== U2AF1 (Splicing factor U2AF 35 kDa subunit) in Bos taurus ==

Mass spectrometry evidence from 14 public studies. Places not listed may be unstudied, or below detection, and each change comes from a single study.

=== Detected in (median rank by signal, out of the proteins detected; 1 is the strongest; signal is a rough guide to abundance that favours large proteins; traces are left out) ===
• myoblasts | #380 of 4800 (1 study)
• blastocyst | #870 of 2300 (1 study)
• soft palate epithelial cells (Bos taurus with Foot-and-mouth disease virus) | #1000 of 2400 (1 study)
• testis | #1400 of 4400 (1 study)
• granulosa cells | #1400 of 4100 (1 study)
• peripheral blood lymphocytes | #1000 of 1900 (1 study)
• anterior pituitary | #1500 of 3800 (1 study)
• cumulus cells | #1200 of 2100 (1 study)
• milk somatic cells | #1100 of 1500 (1 study)
• MDBK cells (Bos taurus with Caprine alphaherpesvirus 1) | #1700 of 3100 (1 study)
• MDBK cells | #1700 of 3100 (1 study)
• rumen epithelium | #1900 of 3000 (1 study)
• arcuate nucleus | #2700 of 4300 (1 study)
• kidney | #3200 of 5200 (1 study)

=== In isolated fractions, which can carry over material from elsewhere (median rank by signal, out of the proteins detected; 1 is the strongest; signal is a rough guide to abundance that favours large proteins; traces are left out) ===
• endometrium, decellularized extracellular matrix | #260 of 1900 (1 study)
• ovarian medulla, decellularized extracellular matrix | #450 of 2200 (1 study)
• ovarian cortex, decellularized extracellular matrix | #420 of 1900 (1 study)
• oviduct, decellularized extracellular matrix | #520 of 2500 (1 study)

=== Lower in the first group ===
• conventional differentiation medium vs undifferentiated myoblasts in myoblast medium, in primary bovine myoblast lines derived from skeletal muscle and expanded in culture: 1.7× (n=2)

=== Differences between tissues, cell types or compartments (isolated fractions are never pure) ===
• endometrium vs oviduct, in Bos taurus decellularized extracellular matrix: 1.7× higher (n=10)